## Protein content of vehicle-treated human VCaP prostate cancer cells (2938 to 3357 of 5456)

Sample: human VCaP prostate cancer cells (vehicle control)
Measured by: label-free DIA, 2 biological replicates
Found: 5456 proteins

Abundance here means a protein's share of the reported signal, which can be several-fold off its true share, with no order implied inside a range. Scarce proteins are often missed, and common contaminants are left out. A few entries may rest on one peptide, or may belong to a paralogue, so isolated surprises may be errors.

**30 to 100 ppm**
gene	protein id	protein
AAAS	Q9NRG9	Aladin
ACADS	P16219	Short-chain specific acyl-CoA dehydrogenase, mitochondrial
ACP2	P11117	Lysosomal acid phosphatase
AGAP3	Q96P47	Arf-GAP with GTPase, ANK repeat and PH domain-containing protein 3
ARAF	P10398	Serine/threonine-protein kinase A-Raf
ARHGAP15	Q53QZ3	Rho GTPase-activating protein 15
ARHGAP6	O43182	Rho GTPase-activating protein 6
ARID1B/ARID1A	Q8NFD5	AT-rich interactive domain-containing protein 1B
ARVCF	O00192	Splicing regulator ARVCF
ASPSCR1	Q9BZE9	Tether containing UBX domain for GLUT4
ATP6AP1	Q15904	V-type proton ATPase subunit S1
ATXN2	Q99700	Ataxin-2
BAG5	Q9UL15	BAG family molecular chaperone regulator 5
BAK1	Q16611	Bcl-2 homologous antagonist/killer
BIN1	O00499	Myc box-dependent-interacting protein 1
BRD3	Q15059	Bromodomain-containing protein 3
BUD23	O43709	18S rRNA (guanine-N(7))-methyltransferase
BYSL	Q13895	Bystin
C6orf132	Q5T0Z8	Uncharacterized protein C6orf132
CAMK2G/CAMK2B	Q13555	Calcium/calmodulin-dependent protein kinase type II subunit gamma
CARS1	P49589	Cysteine--tRNA ligase, cytoplasmic
CASZ1	Q86V15	Zinc finger protein castor homolog 1
CCDC51	Q96ER9	Mitochondrial potassium channel
CDK4	P11802	Cyclin-dependent kinase 4
CEBPZ	Q03701	CCAAT/enhancer-binding protein zeta
CERS6	Q6ZMG9	Ceramide synthase 6
CHCHD6	Q9BRQ6	MICOS complex subunit MIC25
CHLSN	Q9BRJ6	Protein cholesin
CHMP2A	O43633	Charged multivesicular body protein 2a
CIAPIN1	Q6FI81	Anamorsin
CLASP2	O75122	CLIP-associating protein 2
CLDN3	O15551	Claudin-3
CMTM6	Q9NX76	CKLF-like MARVEL transmembrane domain-containing protein 6
COA4	Q9NYJ1	Cytochrome c oxidase assembly factor 4 homolog, mitochondrial
COLGALT1	Q8NBJ5	Procollagen galactosyltransferase 1
COMTD1	Q86VU5	Catechol O-methyltransferase domain-containing protein 1
CORO2A	Q92828	Coronin-2A
COX6A1	P12074	Cytochrome c oxidase subunit 6A1, mitochondrial
CRELD2	Q6UXH1	Protein disulfide isomerase CRELD2
CSNK2A2	P19784	Casein kinase II subunit alpha'
CTSA	P10619	Lysosomal protective protein
CYB5R2	Q6BCY4	NADH-cytochrome b5 reductase 2
DBR1	Q9UK59	Lariat debranching enzyme
DCTN3	O75935	Dynactin subunit 3
DCTN4	Q9UJW0	Dynactin subunit 4
DDX27	Q96GQ7	Probable ATP-dependent RNA helicase DDX27
DDX47	Q9H0S4	Probable ATP-dependent RNA helicase DDX47
DDX50	Q9BQ39	ATP-dependent RNA helicase DDX50
DDX55	Q8NHQ9	ATP-dependent RNA helicase DDX55
DEGS1	O15121	Sphingolipid delta(4)-desaturase DES1
DHX36	Q9H2U1	ATP-dependent DNA/RNA helicase DHX36
DMAP1	Q9NPF5	DNA methyltransferase 1-associated protein 1
DNAJA4	Q8WW22	DnaJ homolog subfamily A member 4
DPYSL5	Q9BPU6	Dihydropyrimidinase-related protein 5
DTD1	Q8TEA8	D-aminoacyl-tRNA deacylase 1
EFCAB5	A4FU69	EF-hand calcium-binding domain-containing protein 5
EFHD2	Q96C19	EF-hand domain-containing protein D2
EHD4	Q9H223	EH domain-containing protein 4
EIF4G3	O43432	Eukaryotic translation initiation factor 4 gamma 3
ERG28	Q9UKR5	Ergosterol biosynthetic protein 28 homolog
ERLIN1	O75477	Erlin-1
ERMP1	Q7Z2K6	Endoplasmic reticulum metallopeptidase 1
ESRP1/ESRP2	Q6NXG1	Epithelial splicing regulatory protein 1
ESYT2	A0FGR8	Extended synaptotagmin-2
EXOSC10	Q01780	Exosome complex component 10
EXOSC6	Q5RKV6	Exosome complex component MTR3
EXOSC8	Q96B26	Exosome complex component RRP43
EYA3	Q99504	Protein phosphatase EYA3
FAAH	O00519	Fatty-acid amide hydrolase 1
FLYWCH1/FLYWCH2	Q4VC44	FLYWCH-type zinc finger-containing protein 1
FMR1	Q06787	Fragile X messenger ribonucleoprotein 1
FNTA	P49354	Protein farnesyltransferase/geranylgeranyltransferase type-1 subunit alpha
FTL	P02792	Ferritin light chain
FXN	Q16595	Frataxin, mitochondrial
GBA1	P04062	Lysosomal acid glucosylceramidase
GCSH	P23434	Glycine cleavage system H protein, mitochondrial
GGPS1	O95749	Geranylgeranyl pyrophosphate synthase
GNL2	Q13823	Nucleolar GTP-binding protein 2
GOLGB1	Q14789	Golgin subfamily B member 1
GPX4	P36969	Phospholipid hydroperoxide glutathione peroxidase GPX4
GSK3A	P49840	Glycogen synthase kinase-3 alpha
HACD2	Q6Y1H2	Very-long-chain (3R)-3-hydroxyacyl-CoA dehydratase 2
HCCS	P53701	Holocytochrome c-type synthase
HDDC2	Q7Z4H3	5'-deoxynucleotidase HDDC2
HSPA14	Q0VDF9	Heat shock 70 kDa protein 14
IMPDH1	P20839	Inosine-5'-monophosphate dehydrogenase 1
INTS11	Q5TA45	Integrator complex subunit 11
INTS14	Q96SY0	Integrator complex subunit 14
IRF2BPL	Q9H1B7	Probable E3 ubiquitin-protein ligase IRF2BPL
ITSN1	Q15811	Intersectin-1
JAGN1	Q8N5M9	Protein jagunal homolog 1
KIAA0319L	Q8IZA0	Dyslexia-associated protein KIAA0319-like protein
KPNA1	P52294	Importin subunit alpha-5
LMO7	Q8WWI1	LIM domain only protein 7
LRRC57	Q8N9N7	Leucine-rich repeat-containing protein 57
LRRFIP2/LRRFIP1	Q9Y608	Leucine-rich repeat flightless-interacting protein 2
LZIC	Q8WZA0	Protein LZIC
MAP2K6	P52564	Dual specificity mitogen-activated protein kinase kinase 6
MARCHF5	Q9NX47	E3 ubiquitin-protein ligase MARCHF5
MCFD2	Q8NI22	Multiple coagulation factor deficiency protein 2
MFAP1	P55081	Microfibrillar-associated protein 1
MGP	P08493	Matrix Gla protein
MIDEAS	Q6PJG2	Mitotic deacetylase-associated SANT domain protein
MMS19	Q96T76	MMS19 nucleotide excision repair protein homolog
MORF4L1	Q9UBU8	Mortality factor 4-like protein 1
MSH6	P52701	DNA mismatch repair protein Msh6
MVK	Q03426	Mevalonate kinase
MYO3B	Q8WXR4	Myosin-IIIb
NCBP2	P52298	Nuclear cap-binding protein subunit 2
NCBP3	Q53F19	Nuclear cap-binding protein subunit 3
NCK1	P16333	SH2/SH3 adapter protein NCK1
NDUFA11	Q86Y39	NADH dehydrogenase [ubiquinone] 1 alpha subcomplex subunit 11
NHERF2	Q15599	Na(+)/H(+) exchange regulatory cofactor NHE-RF2
NKRF	O15226	NF-kappa-B-repressing factor
NOL9	Q5SY16	Polynucleotide 5'-hydroxyl-kinase NOL9
NOMO3/NOMO2	P69849	BOS complex subunit NOMO3
NSUN4	Q96CB9	5-cytosine rRNA methyltransferase NSUN4
NTPCR	Q9BSD7	Cancer-related nucleoside-triphosphatase
NUP62	P37198	Nuclear pore glycoprotein p62
PACSIN3	Q9UKS6	Protein kinase C and casein kinase substrate in neurons protein 3
PCID2	Q5JVF3	PCI domain-containing protein 2
PEF1	Q9UBV8	Peflin
PEX14	O75381	Peroxisomal membrane protein PEX14
PFKFB2	O60825	6-phosphofructo-2-kinase/fructose-2,6-bisphosphatase 2
PHAX	Q9H814	Phosphorylated adapter RNA export protein
PHC3	Q8NDX5	Polyhomeotic-like protein 3
PIKFYVE	Q9Y2I7	1-phosphatidylinositol 3-phosphate 5-kinase
PLEKHF2	Q9H8W4	Pleckstrin homology domain-containing family F member 2
PLOD1	Q02809	Procollagen-lysine,2-oxoglutarate 5-dioxygenase 1
POLR1G	O15446	DNA-directed RNA polymerase I subunit RPA34
PPHLN1	Q8NEY8	Periphilin-1
PPID	Q08752	Peptidyl-prolyl cis-trans isomerase D
PPM1H	Q9ULR3	Protein phosphatase 1H
PPP1R8	Q12972	Nuclear inhibitor of protein phosphatase 1
PRDM10	Q9NQV6	PR domain zinc finger protein 10
PTBP3	O95758	Polypyrimidine tract-binding protein 3
PTGR2	Q8N8N7	Prostaglandin reductase 2
PTPN6	P29350	Tyrosine-protein phosphatase non-receptor type 6
QTRT1	Q9BXR0	Queuine tRNA-ribosyltransferase catalytic subunit 1
RABGAP1	Q9Y3P9	Rab GTPase-activating protein 1
RAMAC	Q9BTL3	RNA guanine-N7 methyltransferase activating subunit
RARS2	Q5T160	Probable arginine--tRNA ligase, mitochondrial
RCOR3/RCOR1	Q9P2K3	REST corepressor 3
RELCH	Q9P260	RAB11-binding protein RELCH
RFC4	P35249	Replication factor C subunit 4
RIOX2	Q8IUF8	Ribosomal oxygenase 2
RIPK1	Q13546	Receptor-interacting serine/threonine-protein kinase 1
RNF114	Q9Y508	E3 ubiquitin-protein ligase RNF114
RP2	O75695	Protein XRP2
RRAGA/RRAGB	Q7L523	Ras-related GTP-binding protein A
RRAS2	P62070	Ras-related protein R-Ras2
RRP7A	Q9Y3A4	Ribosomal RNA-processing protein 7 homolog A
RSF1	Q96T23	Remodeling and spacing factor 1
RTF2	Q9BY42	Replication termination factor 2
SAPCD2	Q86UD0	Suppressor APC domain-containing protein 2
SBNO1/SBNO2	A3KN83	Protein strawberry notch homolog 1
SCAMP1	O15126	Secretory carrier-associated membrane protein 1
SCML2	Q9UQR0	Sex comb on midleg-like protein 2
SCO2	O43819	Protein SCO2 homolog, mitochondrial
SCRN3	Q0VDG4	Secernin-3
SDHD	O14521	Succinate dehydrogenase [ubiquinone] cytochrome b small subunit, mitochondrial
SEC24A	O95486	Protein transport protein Sec24A
SEC24B	O95487	Protein transport protein Sec24B
SELENOI	Q9C0D9	Ethanolaminephosphotransferase 1
SERPINB7	O75635	Serpin B7
SIGIRR	Q6IA17	Single Ig IL-1-related receptor
SIPA1L3	O60292	Signal-induced proliferation-associated 1-like protein 3
SLC26A2	P50443	Sulfate transporter
SLC27A2	O14975	Long-chain fatty acid transport protein 2
SLC44A1	Q8WWI5	Choline transporter-like protein 1
SLX9	Q9NSI2	Ribosome biogenesis protein SLX9 homolog
SMAD2	Q15796	Mothers against decapentaplegic homolog 2
SMIM20	Q8N5G0	Small integral membrane protein 20
SMYD3	Q9H7B4	Histone-lysine N-methyltransferase SMYD3
SNX15	Q9NRS6	Sorting nexin-15
SPAG9	O60271	C-Jun-amino-terminal kinase-interacting protein 4
SRFBP1	Q8NEF9	Serum response factor-binding protein 1
SSBP3/SSBP2/SSBP4	Q9BWW4	Single-stranded DNA-binding protein 3
SSH3	Q8TE77	Protein phosphatase Slingshot homolog 3
STAMBP	O95630	STAM-binding protein
STAT1	P42224	Signal transducer and activator of transcription 1-alpha/beta
STK25/STK26	O00506	Serine/threonine-protein kinase 25
STX5	Q13190	Syntaxin-5
SYNE2	Q8WXH0	Nesprin-2
SYNRG	Q9UMZ2	Synergin gamma
TAF6	P49848	Transcription initiation factor TFIID subunit 6
TAOK1	Q7L7X3	Serine/threonine-protein kinase TAO1
TARS2	Q9BW92	Threonine--tRNA ligase, mitochondrial
TBC1D5	Q92609	TBC1 domain family member 5
TBCD	Q9BTW9	Tubulin-specific chaperone D
TBX3	O15119	T-box transcription factor TBX3
TC2N	Q8N9U0	Tandem C2 domains nuclear protein
THOC3	Q96J01	THO complex subunit 3
TMEM179B	Q7Z7N9	Transmembrane protein 179B
TOE1	Q96GM8	Target of EGR1 protein 1
TRAPPC4	Q9Y296	Trafficking protein particle complex subunit 4
TRIP12	Q14669	E3 ubiquitin-protein ligase TRIP12
TRMT2A	Q8IZ69	tRNA (uracil-5-)-methyltransferase homolog A
TSPAN13	O95857	Tetraspanin-13
TSPAN14	Q8NG11	Tetraspanin-14
TXN2	Q99757	Thioredoxin, mitochondrial
TXNDC16	Q9P2K2	Thioredoxin domain-containing protein 16
UBAP2	Q5T6F2	Ubiquitin-associated protein 2
UBE2H	P62256	Ubiquitin-conjugating enzyme E2 H
USP4/USP15	Q13107	Ubiquitin carboxyl-terminal hydrolase 4
WASF2	Q9Y6W5	Actin-binding protein WASF2
WDFY1	Q8IWB7	WD repeat and FYVE domain-containing protein 1
WDR36	Q8NI36	WD repeat-containing protein 36
WFS1	O76024	Wolframin
WNK2	Q9Y3S1	Serine/threonine-protein kinase WNK2
YME1L1	Q96TA2	ATP-dependent zinc metalloprotease YME1L1
ZC2HC1A	Q96GY0	Zinc finger C2HC domain-containing protein 1A
ZNF316	A6NFI3	Zinc finger protein 316

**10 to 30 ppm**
gene name	protein id	protein
AAMP	Q13685	Angio-associated migratory cell protein
AASDHPPT	Q9NRN7	L-aminoadipate-semialdehyde dehydrogenase-phosphopantetheinyl transferase
ABRAXAS2	Q15018	BRISC complex subunit Abraxas 2
ACOX1	Q15067	Peroxisomal acyl-coenzyme A oxidase 1
AGL	P35573	Glycogen debranching enzyme
ALG5	Q9Y673	Dolichyl-phosphate beta-glucosyltransferase
AP1S1	P61966	AP-1 complex subunit sigma-1A
AP1S3	Q96PC3	AP-1 complex subunit sigma-3
ARFGAP1	Q8N6T3	ADP-ribosylation factor GTPase-activating protein 1
ARFGAP2	Q8N6H7	ADP-ribosylation factor GTPase-activating protein 2
ATP2C1	P98194	Calcium-transporting ATPase type 2C member 1
BABAM2	Q9NXR7	BRISC and BRCA1-A complex member 2
BOP1	Q14137	Ribosome biogenesis protein BOP1
BTAF1	O14981	TATA-binding protein-associated factor 172
C8orf33	Q9H7E9	UPF0488 protein C8orf33
C8orf82	Q6P1X6	UPF0598 protein C8orf82
CARM1	Q86X55	Histone-arginine methyltransferase CARM1
CCDC167	Q9P0B6	Coiled-coil domain-containing protein 167
CDCA5	Q96FF9	Sororin
CENPC	Q03188	Centromere protein C
CEP72	Q9P209	Centrosomal protein of 72 kDa
CHAMP1	Q96JM3	Chromosome alignment-maintaining phosphoprotein 1
CHCHD1	Q96BP2	Small ribosomal subunit protein mS37
CHMP6	Q96FZ7	Charged multivesicular body protein 6
CHPT1	Q8WUD6	Cholinephosphotransferase 1
CIB1	Q99828	Calcium and integrin-binding protein 1
CISD3	P0C7P0	CDGSH iron-sulfur domain-containing protein 3, mitochondrial
CIT	O14578	Citron Rho-interacting kinase
CIZ1	Q9ULV3	Cip1-interacting zinc finger protein
CLASP1/CLASP2	Q7Z460	CLIP-associating protein 1
CLSTN1	O94985	Calsyntenin-1
CMSS1	Q9BQ75	Protein CMSS1
CNOT8	Q9UFF9	CCR4-NOT transcription complex subunit 8
COG7	P83436	Conserved oligomeric Golgi complex subunit 7
COQ6	Q9Y2Z9	Ubiquinone biosynthesis monooxygenase COQ6, mitochondrial
COQ9	O75208	Ubiquinone biosynthesis protein COQ9, mitochondrial
CREBBP/EP300	Q92793	CREB-binding protein
CREG1	O75629	Protein CREG1
CRYM	Q14894	Ketimine reductase mu-crystallin
CTAGE1/MIA2	Q96RT6	cTAGE family member 2
CWC15	Q9P013	Spliceosome-associated protein CWC15 homolog
CYB561	P49447	Transmembrane ascorbate-dependent reductase CYB561
DCAF13	Q9NV06	DDB1- and CUL4-associated factor 13
DDX49	Q9Y6V7	Probable ATP-dependent RNA helicase DDX49
DENND4C	Q5VZ89	DENN domain-containing protein 4C
DEPTOR	Q8TB45	DEP domain-containing mTOR-interacting protein
DGUOK	Q16854	Deoxyguanosine kinase, mitochondrial
DHX16	O60231	Pre-mRNA-splicing factor ATP-dependent RNA helicase DHX16
DHX29	Q7Z478	ATP-dependent RNA helicase DHX29
DIAPH2	O60879	Protein diaphanous homolog 2
DNAAF10	Q96MX6	Dynein axonemal assembly factor 10
DNAJC5	Q9H3Z4	DnaJ homolog subfamily C member 5
DNMT1	P26358	DNA (cytosine-5)-methyltransferase 1
DYNLL1	P63167	Dynein light chain 1, cytoplasmic
ECD	O95905	Protein ecdysoneless homolog
EMC2	Q15006	ER membrane protein complex subunit 2
EXD2	Q9NVH0	Exonuclease 3'-5' domain-containing protein 2
EXOC5	O00471	Exocyst complex component 5
FAHD2A/FAHD2B	Q96GK7	Oxaloacetate tautomerase FAHD2A, mitochondrial
FAM110B	Q8TC76	Protein FAM110B
FAM114A1	Q8IWE2	Protein NOXP20
FAM32A	Q9Y421	Protein FAM32A
FARP2	O94887	FERM, ARHGEF and pleckstrin domain-containing protein 2
FITM2	Q8N6M3	Acyl-coenzyme A diphosphatase FITM2
FOXJ2	Q9P0K8	Forkhead box protein J2
FTSJ3	Q8IY81	pre-rRNA 2'-O-ribose RNA methyltransferase FTSJ3
GADD45GIP1	Q8TAE8	Large ribosomal subunit protein mL64
GALT	P07902	Galactose-1-phosphate uridylyltransferase
GATC	O43716	Glutamyl-tRNA(Gln) amidotransferase subunit C, mitochondrial
GCC2	Q8IWJ2	GRIP and coiled-coil domain-containing protein 2
GCFC2	P16383	Intron Large complex component GCFC2
GDF15	Q99988	Growth/differentiation factor 15
GOLGA1	Q92805	Golgin subfamily A member 1
GOLGA5	Q8TBA6	Golgin subfamily A member 5
HEATR1	Q9H583	HEAT repeat-containing protein 1
HECTD1	Q9ULT8	E3 ubiquitin-protein ligase HECTD1
HINT3	Q9NQE9	Adenosine 5'-monophosphoramidase HINT3
HMGN1	P05114	Non-histone chromosomal protein HMG-14
ID4	P47928	DNA-binding protein inhibitor ID-4
IFRD1	O00458	Interferon-related developmental regulator 1
IFT25	Q9Y547	Intraflagellar transport protein 25 homolog
IFT27	Q9BW83	Intraflagellar transport protein 27 homolog
ILVBL	A1L0T0	2-hydroxyacyl-CoA lyase 2
IPO11	Q9UI26	Importin-11
ISCA1	Q9BUE6	Iron-sulfur cluster assembly 1 homolog, mitochondrial
KIF4A	O95239	Chromosome-associated kinesin KIF4A
KPNA3	O00505	Importin subunit alpha-4
LAMTOR4	Q0VGL1	Ragulator complex protein LAMTOR4
LAS1L	Q9Y4W2	Ribosomal biogenesis protein LAS1L
LDB1	Q86U70	LIM domain-binding protein 1
LGALS8	O00214	Galectin-8
LPCAT1	Q8NF37	Lysophosphatidylcholine acyltransferase 1
LSM14B	Q9BX40	Protein LSM14 homolog B
MAPK9	P45984	Mitogen-activated protein kinase 9
MBD2	Q9UBB5	Methyl-CpG-binding domain protein 2
MBD3	O95983	Methyl-CpG-binding domain protein 3
MCU	Q8NE86	Calcium uniporter protein, mitochondrial
MDP1	Q86V88	Magnesium-dependent phosphatase 1
MECR	Q9BV79	Enoyl-[acyl-carrier-protein] reductase, mitochondrial
MED23	Q9ULK4	Mediator of RNA polymerase II transcription subunit 23
METTL17	Q9H7H0	Ribosome assembly protein METTL17, mitochondrial
MIEF1	L0R8F8	Mitochondrial ribosome and complex I assembly factor AltMIEF1
MKI67	P46013	Proliferation marker protein Ki-67
MORC3	Q14149	MORC family CW-type zinc finger protein 3
MOV10	Q9HCE1	Helicase MOV-10
MRPL16	Q9NX20	Large ribosomal subunit protein uL16m
MRPL48	Q96GC5	Large ribosomal subunit protein mL48
MRPL55	Q7Z7F7	Large ribosomal subunit protein mL55
MRPS18B	Q9Y676	Small ribosomal subunit protein mS40
MSI1	O43347	RNA-binding protein Musashi homolog 1
MSTO1	Q9BUK6	Protein misato homolog 1
NCOA2	Q15596	Nuclear receptor coactivator 2
NCOR2	Q9Y618	Nuclear receptor corepressor 2
NOC3L	Q8WTT2	Nucleolar complex protein 3 homolog
NOC4L	Q9BVI4	Nucleolar complex protein 4 homolog
NT5DC3	Q86UY8	5'-nucleotidase domain-containing protein 3
PAAF1	Q9BRP4	Proteasomal ATPase-associated factor 1
PAK1	Q13153	Serine/threonine-protein kinase PAK 1
PEX19	P40855	Peroxisomal biogenesis factor 19
PIH1D1	Q9NWS0	PIH1 domain-containing protein 1
PLA1A	Q53H76	Phospholipase A1 member A
PLOD3	O60568	Multifunctional procollagen lysine hydroxylase and glycosyltransferase LH3
PNO1	Q9NRX1	RNA-binding protein PNO1
POGZ	Q7Z3K3	Pogo transposable element with ZNF domain
POM121/POM121C	Q96HA1	Nuclear envelope pore membrane protein POM 121
PPFIBP2/PPFIBP1	Q8ND30	Liprin-beta-2
PPP1R2B/PPP1R2	Q6NXS1	Protein phosphatase inhibitor 2 family member B
PPP6R2	O75170	Serine/threonine-protein phosphatase 6 regulatory subunit 2
PPWD1	Q96BP3	Peptidylprolyl isomerase domain and WD repeat-containing protein 1
PRAF2	O60831	PRA1 family protein 2
PRIM2	P49643	DNA primase large subunit
PRPF38B	Q5VTL8	Pre-mRNA-splicing factor 38B
PWP1	Q13610	Periodic tryptophan protein 1 homolog
PWP2	Q15269	Periodic tryptophan protein 2 homolog
PYGO2	Q9BRQ0	Pygopus homolog 2
RABL3	Q5HYI8	Rab-like protein 3
RBM12B	Q8IXT5	RNA-binding protein 12B
RBM28	Q9NW13	RNA-binding protein 28
RETSAT	Q6NUM9	All-trans-retinol 13,14-reductase
RHOG	P84095	Rho-related GTP-binding protein RhoG
RNF13	O43567	E3 ubiquitin-protein ligase RNF13
RNF20	Q5VTR2	E3 ubiquitin-protein ligase BRE1A
RNF214	Q8ND24	RING finger protein 214
RNF40	O75150	E3 ubiquitin-protein ligase BRE1B
ROCK1	Q13464	Rho-associated protein kinase 1
ROMO1	P60602	Reactive oxygen species modulator 1
RPF2	Q9H7B2	Ribosome production factor 2 homolog
RPP38	P78345	Ribonuclease P protein subunit p38
RPS6KA1	Q15418	Ribosomal protein S6 kinase alpha-1
SETD3	Q86TU7	Actin-histidine N-methyltransferase
SETD7	Q8WTS6	Histone-lysine N-methyltransferase SETD7
SH3GL1	Q99961	Endophilin-A2
SHTN1	A0MZ66	Shootin-1
SLC25A22	Q9H936	Mitochondrial glutamate carrier 1
SLC39A7	Q92504	Zinc transporter SLC39A7
SNRNP27	Q8WVK2	U4/U6.U5 small nuclear ribonucleoprotein 27 kDa protein
SRA1	Q9HD15	Steroid receptor RNA activator 1
SSR3	Q9UNL2	Translocon-associated protein subunit gamma
SSU72	Q9NP77	RNA polymerase II subunit A C-terminal domain phosphatase SSU72
STK3/STK4	Q13188	Serine/threonine-protein kinase 3
STRN3	Q13033	Striatin-3
STUB1	Q9UNE7	E3 ubiquitin-protein ligase CHIP
SURF6	O75683	Surfeit locus protein 6
SYNJ2	O15056	Synaptojanin-2
SYTL2	Q9HCH5	Synaptotagmin-like protein 2
TBC1D24	Q9ULP9	TBC1 domain family member 24
TBL3	Q12788	Transducin beta-like protein 3
TCAF1	Q9Y4C2	TRPM8 channel-associated factor 1
TDG	Q13569	G/T mismatch-specific thymine DNA glycosylase
TIMM21	Q9BVV7	Mitochondrial import inner membrane translocase subunit Tim21
TIMM29	Q9BSF4	Mitochondrial import inner membrane translocase subunit Tim29
TMA16	Q96EY4	Translation machinery-associated protein 16
TMBIM6	P55061	Bax inhibitor 1
TMEM45B	Q96B21	Transmembrane protein 45B
TNPO3	Q9Y5L0	Transportin-3
TOMM20	Q15388	Mitochondrial import receptor subunit TOM20 homolog
TONSL	Q96HA7	Tonsoku-like protein
TOX4	O94842	TOX high mobility group box family member 4
TPD52L1	Q16890	Tumor protein D53
TRAPPC1	Q9Y5R8	Trafficking protein particle complex subunit 1
TRIP11	Q15643	Thyroid receptor-interacting protein 11
TRIP13	Q15645	Pachytene checkpoint protein 2 homolog
TXNL4A	P83876	Thioredoxin-like protein 4A
UBE2O	Q9C0C9	(E3-independent) E2 ubiquitin-conjugating enzyme
UBE2Z	Q9H832	Ubiquitin-conjugating enzyme E2 Z
UBE4B	O95155	Ubiquitin conjugation factor E4 B
UCK2/UCK1	Q9BZX2	Uridine-cytidine kinase 2
UPF2	Q9HAU5	Regulator of nonsense transcripts 2
UQCR11	O14957	Cytochrome b-c1 complex subunit 10
USF2	Q15853	Upstream stimulatory factor 2
USP19	O94966	Ubiquitin carboxyl-terminal hydrolase 19
UTP14A	Q9BVJ6	U3 small nucleolar RNA-associated protein 14 homolog A
UTP18	Q9Y5J1	U3 small nucleolar RNA-associated protein 18 homolog
UTP20	O75691	Small subunit processome component 20 homolog
VPS25	Q9BRG1	Vacuolar protein-sorting-associated protein 25
VPS33B	Q9H267	Vacuolar protein sorting-associated protein 33B
VPS53	Q5VIR6	Vacuolar protein sorting-associated protein 53 homolog
VTI1B	Q9UEU0	Vesicle transport through interaction with t-SNAREs homolog 1B
WARS2	Q9UGM6	Tryptophan--tRNA ligase, mitochondrial
WASHC5	Q12768	WASH complex subunit 5
WDR12	Q9GZL7	Ribosome biogenesis protein WDR12
WDR43	Q15061	WD repeat-containing protein 43
WIPF2	Q8TF74	WAS/WASL-interacting protein family member 2
YAP1	P46937	Transcriptional coactivator YAP1
YTHDC2	Q9H6S0	3'-5' RNA helicase YTHDC2
ZC3H18	Q86VM9	Zinc finger CCCH domain-containing protein 18
ZMYND8	Q9ULU4	MYND-type zinc finger-containing chromatin reader ZMYND8